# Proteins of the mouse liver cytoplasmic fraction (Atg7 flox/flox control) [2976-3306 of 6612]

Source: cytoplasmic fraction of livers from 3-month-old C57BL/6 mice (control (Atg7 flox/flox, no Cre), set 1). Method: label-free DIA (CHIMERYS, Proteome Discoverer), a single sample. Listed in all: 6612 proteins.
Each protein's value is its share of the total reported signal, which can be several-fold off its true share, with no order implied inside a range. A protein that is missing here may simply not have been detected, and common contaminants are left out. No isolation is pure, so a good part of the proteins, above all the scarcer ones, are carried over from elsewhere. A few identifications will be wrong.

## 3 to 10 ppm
Aak1 (AP2-associated protein kinase 1): annotated in: cell membrane and membrane; Aars2 (Alanine--tRNA ligase, mitochondrial): annotated in: mitochondrion; Abcg5 (ATP-binding cassette sub-family G member 5): annotated in: cell membrane and apical cell membrane; Acin1 (Apoptotic chromatin condensation inducer in the nucleus): annotated in: nucleus and nucleoplasm; Adam10 (Disintegrin and metalloproteinase domain-containing protein 10): annotated in: cell membrane and Golgi; Adap2 (Arf-GAP with dual PH domain-containing protein 2): annotated in: cytoplasm and cell membrane; Add1 (Alpha-adducin): annotated in: cytoplasm and cytoskeleton; Ado (2-aminoethanethiol dioxygenase); Aga (N(4)-(beta-N-acetylglucosaminyl)-L-asparaginase): annotated in: lysosome; Agfg2 (Arf-GAP domain and FG repeat-containing protein 2); Ago1 (Protein argonaute-1): annotated in: cytoplasm and p-body; Akr1b8 (Aldose reductase-related protein 2): annotated in: cytoplasm.
Alkbh3 (Alpha-ketoglutarate-dependent dioxygenase alkB homolog 3): annotated in: nucleus and cytoplasm; Ankzf1 (tRNA endonuclease ANKZF1): annotated in: cytoplasm; Arap1 (Arf-GAP with Rho-GAP domain, ANK repeat and PH domain-containing protein 1): annotated in: cytoplasm and Golgi; Arfgap1 (ADP-ribosylation factor GTPase-activating protein 1): annotated in: cytoplasm and Golgi; Arhgap17 (Rho GTPase-activating protein 17): annotated in: membrane and cytoplasm; Arih2 (E3 ubiquitin-protein ligase ARIH2): annotated in: nucleus and cytoplasm; Arrb1 (Beta-arrestin-1): annotated in: cytoplasm and nucleus; Arsb (Arylsulfatase B): annotated in: lysosome and cell surface; Aspa (Aspartoacylase): annotated in: cytoplasm and nucleus; Aspscr1 (Tether containing UBX domain for GLUT4): annotated in: endomembrane system and endoplasmic reticulum; Ate1 (Arginyl-tRNA--protein transferase 1): annotated in: nucleus and cytoplasm; Atg4b (Cysteine protease ATG4B): annotated in: cytoplasm and cytosol.
Atg5 (Autophagy protein 5): annotated in: cytoplasm and preautophagosomal structure membrane; Atp7b (Copper-transporting ATPase 2): annotated in: Golgi and late endosome; Atxn2l (Ataxin-2-like protein): annotated in: membrane and cytoplasm; Babam1 (BRISC and BRCA1-A complex member 1): annotated in: cytoplasm and nucleus; Bri3bp (BRI3-binding protein): annotated in: mitochondrion; C1galt1 (Glycoprotein-N-acetylgalactosamine 3-beta-galactosyltransferase 1): annotated in: membrane; Carm1 (Histone-arginine methyltransferase CARM1): annotated in: nucleus and cytoplasm; Cbx1 (Chromobox protein homolog 1): annotated in: nucleus; Cd99l2 (CD99 antigen-like protein 2): annotated in: cell membrane and cell junction; Cdk6 (Cyclin-dependent kinase 6): annotated in: cytoplasm and nucleus; Cdkn2aip (CDKN2A-interacting protein): annotated in: nucleus and nucleoplasm; Celf1 (CUGBP Elav-like family member 1): annotated in: nucleus and cytoplasm.
Chmp7 (Charged multivesicular body protein 7): annotated in: cytoplasm and nucleus; Clasp2 (CLIP-associating protein 2): annotated in: cytoplasm and cytoskeleton; Cldn3 (Claudin-3): annotated in: cell junction and tight junction; Clec4g (C-type lectin domain family 4 member G): annotated in: cell membrane; Clptm1l (Lipid scramblase CLPTM1L): annotated in: endoplasmic reticulum; Cnot10 (CCR4-NOT transcription complex subunit 10): annotated in: cytoplasm and nucleus; Cnpy4 (Protein canopy homolog 4): annotated in: secreted; Cog1 (Conserved oligomeric Golgi complex subunit 1): annotated in: Golgi; Cog2 (Conserved oligomeric Golgi complex subunit 2): annotated in: Golgi; Cog4 (Conserved oligomeric Golgi complex subunit 4): annotated in: cytoplasm and cytosol; Cog5 (Conserved oligomeric Golgi complex subunit 5): annotated in: cytoplasm and cytosol; Commd10 (COMM domain-containing protein 10): annotated in: cytoplasm and nucleus.
Commd2 (COMM domain-containing protein 2): annotated in: cytoplasm; Commd9 (COMM domain-containing protein 9): annotated in: nucleus and cytoplasmic vesicle; Coq8b (Atypical kinase COQ8B, mitochondrial): annotated in: mitochondrion and cytoplasm; Cpsf6 (Cleavage and polyadenylation specificity factor subunit 6): annotated in: nucleus and nucleoplasm; Csnk1d (Casein kinase I isoform delta): annotated in: cytoplasm and nucleus; Ctdsp1 (Carboxy-terminal domain RNA polymerase II polypeptide A small phosphatase 1): annotated in: nucleus; Ctps2 (CTP synthase 2); Daam1 (Disheveled-associated activator of morphogenesis 1): annotated in: cytoplasm and cytoskeleton; Dag1 (Dystroglycan 1): annotated in: secreted and extracellular space; Dap (Death-associated protein 1); Dars2 (Aspartate--tRNA ligase, mitochondrial): annotated in: mitochondrion; Dctn4 (Dynactin subunit 4): annotated in: cytoplasm and cytoskeleton.
Dennd5b (DENN domain-containing protein 5B): annotated in: membrane; Dhrs13 (Dehydrogenase/reductase SDR family member 13): annotated in: secreted; Dio1 (Type I iodothyronine deiodinase): annotated in: cell membrane and endoplasmic reticulum; Dnajc22 (DnaJ homolog subfamily C member 22): annotated in: membrane; Dnph1 (5-hydroxymethyl-dUMP N-hydrolase): annotated in: cytoplasm and nucleus; Dock2 (Dedicator of cytokinesis protein 2): annotated in: endomembrane system and cytoplasm; Dop1b (Protein DOP1B): annotated in: early endosome membrane and Golgi; Dsc2 (Desmocollin-2): annotated in: cell membrane and cell junction; Dtd1 (D-aminoacyl-tRNA deacylase 1): annotated in: nucleus and cytoplasm; Dtnb (Dystrobrevin beta): annotated in: cytoplasm and postsynaptic density; Dut (Deoxyuridine 5'-triphosphate nucleotidohydrolase): annotated in: nucleus; Dynlrb1 (Dynein light chain roadblock-type 1): annotated in: cytoplasm and cytoskeleton.
Efr3a (Protein EFR3 homolog A): annotated in: cell membrane and cytoplasm; Ei24 (Etoposide-induced protein 2.4): annotated in: nucleus and cytoplasm; Eif2d (Eukaryotic translation initiation factor 2D): annotated in: cytoplasm; Erlin1 (Erlin-1): annotated in: endoplasmic reticulum; Etfrf1 (Electron transfer flavoprotein regulatory factor 1): annotated in: mitochondrion; Evi5 (Ecotropic viral integration site 5 protein): annotated in: nucleus and cytoplasm; F12 (Coagulation factor XII): annotated in: secreted; F13b (Coagulation factor XIII B chain): annotated in: secreted; Farp2 (FERM, ARHGEF and pleckstrin domain-containing protein 2); Fcho2 (F-BAR domain only protein 2): annotated in: membrane and clathrin-coated pit; Fdx2 (Ferredoxin-2, mitochondrial): annotated in: mitochondrion; Fkbp11 (Peptidyl-prolyl cis-trans isomerase FKBP11): annotated in: membrane.
FRRS1 (Ferric-chelate reductase 1): annotated in: membrane; Fuom (Fucose mutarotase); Galnt2 (Polypeptide N-acetylgalactosaminyltransferase 2): annotated in: Golgi and secreted; Gbp2 (Guanylate-binding protein 2): annotated in: cytoplasmic vesicle membrane and Golgi; Gjb1 (Gap junction beta-1 protein): annotated in: cell membrane and cell junction; Gmpr2 (GMP reductase 2); Gnaq (Guanine nucleotide-binding protein G(q) subunit alpha): annotated in: cell membrane and Golgi; Golph3 (Golgi phosphoprotein 3): annotated in: Golgi and mitochondrion; Gucy1a1 (Guanylate cyclase soluble subunit alpha-1): annotated in: cytoplasm; Guk1 (Guanylate kinase): annotated in: photoreceptor inner segment and cytoplasm; Gyg1 (Glycogenin-1): annotated in: cytoplasm and nucleus; H1-0 (Histone H1.0): annotated in: nucleus and chromosome.
H1-3 (Histone H1.3): annotated in: nucleus and chromosome; Hcfc1 (Host cell factor 1): annotated in: nucleus and cytoplasm; Hdac2 (Histone deacetylase 2): annotated in: nucleus and cytoplasm; Hgsnat (Heparan-alpha-glucosaminide N-acetyltransferase): annotated in: lysosome; Hmgb2 (High mobility group protein B2): annotated in: nucleus and chromosome; Hmgb3 (High mobility group protein B3): annotated in: nucleus and chromosome; Hmgn5 (High mobility group nucleosome-binding domain-containing protein 5): annotated in: nucleus; Hmox1 (Heme oxygenase 1): annotated in: endoplasmic reticulum; Hnf4a (Hepatocyte nuclear factor 4-alpha): annotated in: nucleus; Hnrnpdl (Heterogeneous nuclear ribonucleoprotein D-like): annotated in: nucleus and cytoplasm; Hsdl1 (Inactive hydroxysteroid dehydrogenase-like protein 1): annotated in: mitochondrion; Hspa2 (Heat shock-related 70 kDa protein 2): annotated in: cytoplasm and cytoskeleton.
Hspb8 (Heat shock protein beta-8): annotated in: cytoplasm and nucleus; Hspbp1 (Hsp70-binding protein 1); Ifi30 (Gamma-interferon-inducible lysosomal thiol reductase): annotated in: secreted and lysosome; Igfals (Insulin-like growth factor-binding protein complex acid labile subunit): annotated in: secreted and extracellular space; Igkv5-48 (Immunoglobulin kappa variable 5-48); Inpp5b (Type II inositol 1,4,5-trisphosphate 5-phosphatase): annotated in: cytoplasm and cytosol; Irgm2 (Immunity-related GTPase family M protein 2): annotated in: cytoplasmic vesicle membrane and Golgi; Itgb5 (Integrin beta-5): annotated in: cell membrane; Ivns1abp (Influenza virus NS1A-binding protein homolog): annotated in: cytoplasm and cytoskeleton; Kank2 (KN motif and ankyrin repeat domain-containing protein 2): annotated in: cytoplasm and mitochondrion; Khdrbs1 (KH domain-containing, RNA-binding, signal transduction-associated protein 1): annotated in: nucleus and cytoplasm; Kpna3 (Importin subunit alpha-4): annotated in: cytoplasm and nucleus.
Lbr (Delta(14)-sterol reductase LBR): annotated in: nucleus and cytoplasm; Lims1 (LIM and senescent cell antigen-like-containing domain protein 1): annotated in: cell junction and focal adhesion; Lmf2 (Lipase maturation factor 2): annotated in: endoplasmic reticulum; Lnpk (Endoplasmic reticulum junction formation protein lunapark): annotated in: endoplasmic reticulum; Lrrc8d (Volume-regulated anion channel subunit LRRC8D): annotated in: cell membrane and endoplasmic reticulum; Map1s (Microtubule-associated protein 1S): annotated in: nucleus and cytoplasm; Marchf6 (E3 ubiquitin-protein ligase MARCHF6): annotated in: endoplasmic reticulum; Matr3 (Matrin-3): annotated in: nucleus; Mbnl2 (Muscleblind-like protein 2): annotated in: nucleus and cytoplasm; Metap1d (Methionine aminopeptidase 1D, mitochondrial): annotated in: mitochondrion; Mgat2 (Alpha-1,6-mannosyl-glycoprotein 2-beta-N-acetylglucosaminyltransferase): annotated in: Golgi; Mmgt1 (ER membrane protein complex subunit 5): annotated in: endoplasmic reticulum and Golgi.
Mocs3 (Adenylyltransferase and sulfurtransferase MOCS3): annotated in: cytoplasm and cytosol; Mpdz (Multiple PDZ domain protein): annotated in: cell membrane and apical cell membrane; Mrpl28 (Large ribosomal subunit protein bL28m): annotated in: mitochondrion; Mrpl3 (Large ribosomal subunit protein uL3m): annotated in: mitochondrion; Mrpl47 (Large ribosomal subunit protein uL29m): annotated in: mitochondrion; Mrps11 (Small ribosomal subunit protein uS11m): annotated in: mitochondrion; Mrps14 (Small ribosomal subunit protein uS14m): annotated in: mitochondrion; Mrps24 (Small ribosomal subunit protein uS3m): annotated in: mitochondrion; Mrps28 (Small ribosomal subunit protein bS1m): annotated in: mitochondrion; Msrb2 (Methionine-R-sulfoxide reductase B2, mitochondrial): annotated in: mitochondrion; mt-Nd2 (NADH-ubiquinone oxidoreductase chain 2): annotated in: mitochondrion; Myd88 (Myeloid differentiation primary response protein MyD88): annotated in: cytoplasm and nucleus.
Naa25 (N-alpha-acetyltransferase 25, NatB auxiliary subunit): annotated in: cytoplasm; Nadk (NAD kinase); Ncald (Neurocalcin-delta); Ncstn (Nicastrin): annotated in: membrane and cytoplasmic vesicle membrane; Ndst1 (Bifunctional heparan sulfate N-deacetylase/N-sulfotransferase 1): annotated in: Golgi; Ndufaf3 (NADH dehydrogenase [ubiquinone] 1 alpha subcomplex assembly factor 3): annotated in: nucleus and mitochondrion; Ndufaf6 (NADH dehydrogenase (ubiquinone) complex I, assembly factor 6): annotated in: mitochondrion; Nek9 (Serine/threonine-protein kinase Nek9): annotated in: cytoplasm and nucleus; Ngef (Ephexin-1): annotated in: cytoplasm and membrane; Niban1 (Protein Niban 1): annotated in: cytoplasm and membrane; Nmrk1 (Nicotinamide riboside kinase 1); Nolc1 (Nucleolar and coiled-body phosphoprotein 1): annotated in: nucleus and nucleolus.
Nostrin (Nostrin): annotated in: cell membrane and cytoplasmic vesicle; Nsun4 (5-cytosine rRNA methyltransferase NSUN4): annotated in: mitochondrion; Nt5dc1 (5'-nucleotidase domain-containing protein 1); Nudcd2 (NudC domain-containing protein 2): annotated in: chromosome and centromere; Nudt9 (ADP-ribose pyrophosphatase, mitochondrial): annotated in: mitochondrion; P01864 (Ig gamma-2A chain C region secreted form): annotated in: secreted; P4ha1 (Prolyl 4-hydroxylase subunit alpha-1): annotated in: endoplasmic reticulum; Paip1 (Polyadenylate-binding protein-interacting protein 1): annotated in: cytoplasm; Pald1 (Paladin): annotated in: cytoplasm and cytosol; Pank4 (4'-phosphopantetheine phosphatase): annotated in: cytoplasm; Pard3 (Partitioning defective 3 homolog): annotated in: cytoplasm and endomembrane system; Parp1 (Poly [ADP-ribose] polymerase 1): annotated in: chromosome and nucleus.
Parp12 (Protein mono-ADP-ribosyltransferase PARP12): annotated in: nucleus and Golgi; Pars2 (Probable proline--tRNA ligase, mitochondrial): annotated in: mitochondrion; Pck2 (Phosphoenolpyruvate carboxykinase [GTP], mitochondrial): annotated in: mitochondrion; Pde12 (2',5'-phosphodiesterase 12): annotated in: mitochondrion; Pex19 (Peroxisomal biogenesis factor 19): annotated in: cytoplasm and peroxisome; Phka1 (Phosphorylase b kinase regulatory subunit alpha, skeletal muscle isoform): annotated in: cell membrane; Phldb2 (Pleckstrin homology-like domain family B member 2): annotated in: cytoplasm and membrane; Phykpl (5-phosphohydroxy-L-lysine phospho-lyase): annotated in: mitochondrion; Pigk (GPI-anchor transamidase): annotated in: endoplasmic reticulum; Pik3c3 (Phosphatidylinositol 3-kinase catalytic subunit type 3): annotated in: midbody and late endosome; Pik3r4 (Phosphoinositide 3-kinase regulatory subunit 4): annotated in: late endosome and cytoplasmic vesicle; Pitpnc1 (Cytoplasmic phosphatidylinositol transfer protein 1): annotated in: cytoplasm and nucleus.
Pla2g15 (Lysosomal phospholipase A and acyltransferase): annotated in: secreted and lysosome; Plod1 (Procollagen-lysine,2-oxoglutarate 5-dioxygenase 1): annotated in: rough endoplasmic reticulum membrane; Plscr1 (Phospholipid scramblase 1): annotated in: cell membrane and nucleus; Plxnb1 (Plexin-B1): annotated in: cell membrane; Pnkp (Bifunctional polynucleotide phosphatase/kinase): annotated in: nucleus; Poglut2 (Protein O-glucosyltransferase 2): annotated in: endoplasmic reticulum; Ppfibp1 (Liprin-beta-1): annotated in: cytoplasm and cell cortex; Ppil1 (Peptidyl-prolyl cis-trans isomerase-like 1): annotated in: nucleus; Ppp4r1 (Serine/threonine-protein phosphatase 4 regulatory subunit 1); Ppt2 (Lysosomal thioesterase PPT2): annotated in: lysosome; Prkaa1 (5'-AMP-activated protein kinase catalytic subunit alpha-1): annotated in: cytoplasm and nucleus; Prkaca (cAMP-dependent protein kinase catalytic subunit alpha): annotated in: cytoplasm and cell membrane.
Proc (Vitamin K-dependent protein C): annotated in: secreted and Golgi; Prpf6 (Pre-mRNA-processing factor 6): annotated in: nucleus and nucleoplasm; Psmg2 (Proteasome assembly chaperone 2): annotated in: nucleus; Ptgr1 (Prostaglandin reductase 1): annotated in: cytoplasm; Ptpmt1 (Phosphatidylglycerophosphatase and protein-tyrosine phosphatase 1): annotated in: mitochondrion; Pttg1ip (Pituitary tumor-transforming gene 1 protein-interacting protein): annotated in: cell membrane and cytoplasm; Pum1 (Pumilio homolog 1): annotated in: cytoplasm and p-body; Pycard (Apoptosis-associated speck-like protein containing a CARD): annotated in: cytoplasm and inflammasome; Pyroxd2 (Pyridine nucleotide-disulfide oxidoreductase domain-containing protein 2): annotated in: mitochondrion; Qsox1 (Sulfhydryl oxidase 1): annotated in: Golgi and secreted; Rab12 (Ras-related protein Rab-12): annotated in: recycling endosome membrane and lysosome; Rab19 (Ras-related protein Rab-19): annotated in: cell membrane.
Rabep1 (Rab GTPase-binding effector protein 1): annotated in: cytoplasm and early endosome; Rabgap1l (Rab GTPase-activating protein 1-like): annotated in: early endosome and Golgi; Rabggtb (Geranylgeranyl transferase type-2 subunit beta); Rala (Ras-related protein Ral-A): annotated in: cell membrane and cleavage furrow; Ranbp10 (Ran-binding protein 10): annotated in: cytoplasm and nucleus; Rapgef2 (Rap guanine nucleotide exchange factor 2): annotated in: cytoplasm and perinuclear region; Rbm12 (RNA-binding protein 12): annotated in: nucleus; Rbm26 (RNA-binding protein 26); Rbms1 (RNA-binding motif, single-stranded-interacting protein 1): annotated in: nucleus; Rbmx (RNA-binding motif protein, X chromosome): annotated in: nucleus; Rcc2 (Protein RCC2): annotated in: nucleus and nucleolus; Rdh13 (Retinol dehydrogenase 13): annotated in: mitochondrion.
Rdh14 (Retinol dehydrogenase 14); Reep5 (Receptor expression-enhancing protein 5): annotated in: endoplasmic reticulum and sarcoplasmic reticulum membrane; Rela (Transcription factor p65): annotated in: nucleus and cytoplasm; Relch (RAB11-binding protein RELCH): annotated in: recycling endosome and Golgi; Reps1 (RalBP1-associated Eps domain-containing protein 1): annotated in: membrane and clathrin-coated pit; Retreg2 (Reticulophagy regulator 2): annotated in: endoplasmic reticulum; Rfk (Riboflavin kinase): annotated in: cytoplasm; Rimoc1 (RAB7A-interacting MON1-CCZ1 complex subunit 1): annotated in: cytoplasm and cytosol; Rnf123 (E3 ubiquitin-protein ligase RNF123): annotated in: cytoplasm; Rnf181 (E3 ubiquitin-protein ligase RNF181); Rpa1 (Replication protein A 70 kDa DNA-binding subunit): annotated in: nucleus and pml body; Rpe (Ribulose-phosphate 3-epimerase).
Rraga (Ras-related GTP-binding protein A): annotated in: cytoplasm and nucleus; Rrm1 (Ribonucleoside-diphosphate reductase large subunit): annotated in: cytoplasm; Rwdd1 (RWD domain-containing protein 1); S100a10 (Protein S100-A10); Saraf (Store-operated calcium entry-associated regulatory factor): annotated in: endoplasmic reticulum; Sarnp (SAP domain-containing ribonucleoprotein): annotated in: nucleus; Scap (Sterol regulatory element-binding protein cleavage-activating protein): annotated in: endoplasmic reticulum and Golgi; Sco2 (Protein SCO2 homolog, mitochondrial): annotated in: mitochondrion; Scyl1 (N-terminal kinase-like protein): annotated in: cytoplasm and cytoskeleton; Septin10 (Septin-10): annotated in: cytoplasm and cytoskeleton; Serpinf1 (Pigment epithelium-derived factor): annotated in: secreted and melanosome; Sh3bgrl3 (SH3 domain-binding glutamic acid-rich-like protein 3): annotated in: cytoplasm and cytosol.
Sh3glb1 (Endophilin-B1): annotated in: cytoplasm and Golgi; Sh3glb2 (Endophilin-B2): annotated in: cytoplasm; Slc25a16 (Solute carrier family 25 member 16): annotated in: mitochondrion; Slc25a17 (Peroxisomal membrane protein PMP34): annotated in: cytoplasm and peroxisome; Slc31a1 (High affinity copper uptake protein 1): annotated in: cell membrane and early endosome membrane; Slc35a3 (UDP-N-acetylglucosamine transporter): annotated in: Golgi; Slc39a14 (Metal cation symporter ZIP14): annotated in: cell membrane and apical cell membrane; Slc44a1 (Choline transporter-like protein 1): annotated in: cell membrane and mitochondrion; Slc47a1 (Multidrug and toxin extrusion protein 1): annotated in: cell membrane and apical cell membrane; Slco2a1 (Solute carrier organic anion transporter family member 2A1): annotated in: cell membrane and basal cell membrane; Smap1 (Stromal membrane-associated protein 1): annotated in: cell membrane; Smpd2 (Sphingomyelin phosphodiesterase 2): annotated in: cell membrane.
Smyd5 (Protein-lysine N-trimethyltransferase SMYD5): annotated in: cytoplasm; Snrpa (U1 small nuclear ribonucleoprotein A): annotated in: nucleus; Snrpa1 (U2 small nuclear ribonucleoprotein A'): annotated in: nucleus; Snx7 (Sorting nexin-7): annotated in: early endosome membrane; Sod3 (Extracellular superoxide dismutase [Cu-Zn]): annotated in: secreted and extracellular space; Spg21 (Maspardin): annotated in: cytoplasm; Sqstm1 (Sequestosome-1): annotated in: cytoplasmic vesicle and autophagosome; Srgap2 (SLIT-ROBO Rho GTPase-activating protein 2): annotated in: cell membrane and cell projection; St3gal1 (CMP-N-acetylneuraminate-beta-galactosamide-alpha-2,3-sialyltransferase 1): annotated in: Golgi and secreted; St3gal5 (Lactosylceramide alpha-2,3-sialyltransferase): annotated in: Golgi; Stab1 (Stabilin-1): annotated in: membrane; Stk38 (Serine/threonine-protein kinase 38): annotated in: nucleus and cytoplasm.
Stk4 (Serine/threonine-protein kinase 4): annotated in: cytoplasm and nucleus; Strn (Striatin): annotated in: cytoplasm and membrane; Strn3 (Striatin-3): annotated in: cytoplasm and membrane; Stx5 (Syntaxin-5): annotated in: endoplasmic reticulum and Golgi; Stxbp6 (Syntaxin-binding protein 6): annotated in: cytoplasm and membrane; Sult2a2 (Sulfotransferase 2A2): annotated in: cytoplasm; Swap70 (Switch-associated protein 70): annotated in: cytoplasm and cell membrane; Syne1 (Nesprin-1): annotated in: nucleus and cytoplasm; Tacc1 (Transforming acidic coiled-coil-containing protein 1): annotated in: cytoplasm and nucleus; Tagln (Transgelin): annotated in: cytoplasm; Tapbpl (Tapasin-related protein): annotated in: cell membrane and endoplasmic reticulum; Tcerg1 (Transcription elongation regulator 1): annotated in: nucleus.
Tcf25 (Ribosome quality control complex subunit TCF25): annotated in: nucleus and cytoplasm; Tcof1 (Treacle protein): annotated in: nucleus and nucleolus; Tdrd7 (Tudor domain-containing protein 7): annotated in: cytoplasm; Telo2 (Telomere length regulation protein TEL2 homolog): annotated in: cytoplasm and membrane; Tgfbi (Transforming growth factor-beta-induced protein ig-h3): annotated in: secreted and extracellular space; Tgoln1 (Trans-Golgi network integral membrane protein 1): annotated in: cell membrane and Golgi; Thtpa (Thiamine-triphosphatase): annotated in: cytoplasm; Timm29 (Mitochondrial import inner membrane translocase subunit Tim29): annotated in: mitochondrion; Tlr2 (Toll-like receptor 2): annotated in: cell membrane and cytoplasmic vesicle; Tmem126b (Complex I assembly factor TMEM126B, mitochondrial): annotated in: mitochondrion; Tmem147 (BOS complex subunit TMEM147): annotated in: endoplasmic reticulum and nucleus; Tmem220 (Transmembrane protein 220): annotated in: membrane.
Tmprss6 (Transmembrane protease serine 6): annotated in: cell membrane; Tor1b (Torsin-1B): annotated in: endoplasmic reticulum and nucleus; Trappc5 (Trafficking protein particle complex subunit 5): annotated in: Golgi and endoplasmic reticulum; Trim21 (E3 ubiquitin-protein ligase TRIM21): annotated in: cytoplasm and cytoplasmic vesicle; Trim56 (E3 ubiquitin-protein ligase TRIM56): annotated in: cytoplasm; Trip12 (E3 ubiquitin-protein ligase TRIP12): annotated in: nucleus and nucleoplasm; Trit1 (tRNA dimethylallyltransferase): annotated in: mitochondrion and cytoplasm; Tsc2 (Tuberin): annotated in: lysosome and cytoplasm; Tspan9 (Tetraspanin-9): annotated in: membrane; Tsr2 (Pre-rRNA-processing protein TSR2 homolog); Ttc39b (Tetratricopeptide repeat protein 39B); Tvp23b (Golgi apparatus membrane protein TVP23 homolog B): annotated in: membrane.
Txlng (Gamma-taxilin): annotated in: nucleus and cytoplasm; Tysnd1 (Peroxisomal leader peptide-processing protease): annotated in: peroxisome; Uap1l1 (UDP-N-acetylhexosamine pyrophosphorylase-like protein 1); Ube2h (Ubiquitin-conjugating enzyme E2 H); Ube2o ((E3-independent) E2 ubiquitin-conjugating enzyme UBE2O): annotated in: cytoplasm and nucleus; Ube2z (Ubiquitin-conjugating enzyme E2 Z): annotated in: cytoplasm and nucleus; Ube3c (Ubiquitin-protein ligase E3C); Ubfd1 (Ubiquitin domain-containing protein UBFD1); Ubr1 (E3 ubiquitin-protein ligase UBR1): annotated in: cytoplasm and cytosol; Ugt1a2 (UDP-glucuronosyltransferase 1-2): annotated in: microsome and endoplasmic reticulum; Uqcc1 (Ubiquinol-cytochrome c reductase complex assembly factor 1): annotated in: mitochondrion and cytoplasmic vesicle; Uros (Uroporphyrinogen-III synthase): annotated in: cytoplasm and cytosol.
Usp16 (Ubiquitin carboxyl-terminal hydrolase 16): annotated in: nucleus and cytoplasm; Vamp7 (Vesicle-associated membrane protein 7): annotated in: cytoplasmic vesicle and secretory vesicle membrane; Vav2 (Guanine nucleotide exchange factor VAV2); Vkorc1 (Vitamin K epoxide reductase complex subunit 1): annotated in: endoplasmic reticulum; Vma21 (Vacuolar ATPase assembly integral membrane protein Vma21): annotated in: endoplasmic reticulum and cytoplasmic vesicle; Vnn3 (Vascular non-inflammatory molecule 3): annotated in: cell membrane; Vps28 (Vacuolar protein sorting-associated protein 28 homolog): annotated in: cell membrane and late endosome membrane; Vps8 (Vacuolar protein sorting-associated protein 8 homolog); Vta1 (Vacuolar protein sorting-associated protein VTA1 homolog): annotated in: cytoplasm and endosome membrane; Vti1b (Vesicle transport through interaction with t-SNAREs homolog 1B): annotated in: early endosome membrane and late endosome membrane; Wasf2 (Actin-binding protein WASF2): annotated in: cytoplasm and cytoskeleton; Wdr13 (WD repeat-containing protein 13): annotated in: nucleus.
Wdr26 (WD repeat-containing protein 26): annotated in: cytoplasm and nucleus; Wdr81 (WD repeat-containing protein 81): annotated in: early endosome membrane and late endosome membrane; Wipi2 (WD repeat domain phosphoinositide-interacting protein 2): annotated in: preautophagosomal structure membrane; Wnk1 (Serine/threonine-protein kinase WNK1): annotated in: cytoplasm and nucleus; Yif1b (Protein YIF1B): annotated in: endoplasmic reticulum and Golgi; Znf598 (E3 ubiquitin-protein ligase ZNF598): annotated in: cytoplasm and cytosol; Zw10 (Centromere/kinetochore protein zw10 homolog): annotated in: cytoplasm and endoplasmic reticulum.